Rattus norvegicus S100a11 Protein S100-A11

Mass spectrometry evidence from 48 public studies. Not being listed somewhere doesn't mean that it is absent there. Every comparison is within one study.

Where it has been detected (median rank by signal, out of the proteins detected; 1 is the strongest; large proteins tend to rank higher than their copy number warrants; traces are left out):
• bone marrow mesenchymal stromal cells [#120 of 7300 (1 study)]
• lung [#110 of 5100 (3 studies, 68 to 220)]
• ovary [#110 of 2400 (1 study)]
• NR8383 cells [#220 of 3700 (2 studies, 140 to 300)]
• bronchoalveolar lavage fluid [#88 of 470 (1 study)]
• astrocytes [#210 of 2200 (2 studies, 80 to 340)]
• NR8383 macrophages [#170 of 1300 (1 study)]
• skin [#140 of 780 (1 study)]
• spleen [#340 of 2600 (1 study)]
• cardiac fibroblasts [#370 of 2800 (1 study)]
• RCS cells [#460 of 3400 (1 study)]
• C6 cells [#280 of 1100 (2 studies, 83 to 470)]
• cardiomyocytes [#580 of 4000 (3 studies, 100 to 1600)]
• atrial cardiomyocytes [#660 of 4400 (1 study)]
• Sertoli cells [#710 of 4400 (1 study)]
• kidney tubules [#840 of 5900 (1 study)]
• thymus [#690 of 3800 (1 study)]
• glomerulus [#890 of 6200 (1 study)]
• submandibular gland [#890 of 4700 (1 study)]
• colon [#560 of 1800 (1 study)]
• primary hepatocytes [#660 of 2200 (1 study)]
• right ventricle [#1100 of 5300 (1 study)]
• left ventricle [#1300 of 5400 (1 study)]
• kidney [#1000 of 2900 (5 studies, 160 to 1100)]
• skeletal muscle [#990 of 2600 (2 studies, 870 to 1100)]
• left atrium [#1500 of 5600 (1 study)]
• spinal cord [#1700 of 6600 (3 studies, 530 to 4300)]
• heart [#1500 of 4100 (8 studies, middle half 680 to 2100)]
• right atrium [#1800 of 5700 (1 study)]
• cardiomyocyte-neuron co-culture [#1200 of 2500 (1 study)]
• testis [#1400 of 3100 (3 studies, 1200 to 3600)]
• urine [#1200 of 1900 (1 study)]
• cochlea [#1300 of 2000 (1 study)]
• cerebral cortex [#1800 of 3900 (1 study)]
• spermatocytes [#2200 of 4300 (1 study)]
• liver [#1800 of 2900 (2 studies, 1600 to 2100)]
• neurointermediate lobe of pituitary [#3200 of 7400 (2 studies, 3000 to 3400)]
• spermatids [#2500 of 4200 (1 study)]
• hippocampus [#4200 of 8500 (2 studies, 3200 to 5200)]

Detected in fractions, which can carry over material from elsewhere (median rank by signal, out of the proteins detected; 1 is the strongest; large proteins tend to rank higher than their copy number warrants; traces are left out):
• NR8383 macrophages, culture medium [#36 of 540 (1 study)]
• NR8383 cells, culture medium [#43 of 450 (1 study)]
• C6 cells, culture medium [#130 of 630 (1 study)]
• liver, microsomes [#1500 of 5400 (1 study)]

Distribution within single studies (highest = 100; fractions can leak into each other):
• lung 100, spleen 37, kidney 25, heart 15, down to liver 1
• lung 100, kidney 21, skeletal muscle 16, testis 3

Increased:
• right cerebral cortex of adult rats | MCAO with 7 days reperfusion vs sham | 4.5-fold (n=4)
• hippocampus of 8.5-month-old male rats | NHE6 knockout vs wild type | 2.3-fold (n=7)
• neonatal rat ventricular myocytes in culture | Tbx18 transduction vs GFP transduction | 1.8-fold (n=5)

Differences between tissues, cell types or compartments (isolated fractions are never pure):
• Rattus norvegicus | cardiac fibroblasts vs cardiomyocytes | 1.6-fold higher (n=3)
• femoral bone tissue of rats | defect callus with scaffold vs contralateral bone, diabetic rats, 21 days | 1.4-fold higher (n=4)
• Rattus norvegicus | kidney vs lung | 3.6-fold lower (n=8, technical repeats)
• Rattus norvegicus | lung vs kidney | 4.3-fold higher (n=4)
• Rattus norvegicus | skeletal muscle vs liver, both fresh frozen | 3-fold higher (n=4)
• heart tissue of rats | right atrium vs right ventricle | 2.6-fold lower (n=3)
• Rattus norvegicus | testis vs kidney | 6.7-fold lower (n=4)